Neurospora crassa mrpl4 – Large ribosomal subunit protein uL29m

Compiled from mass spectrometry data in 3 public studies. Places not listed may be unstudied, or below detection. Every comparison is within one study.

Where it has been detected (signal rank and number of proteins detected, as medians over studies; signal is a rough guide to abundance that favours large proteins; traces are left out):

cultured cells	no. 1100 of 3200 (2 studies, 980 to 1200)
mycelium	no. 1800 of 3600 (1 study)
conidia	no. 1800 of 3600 (1 study)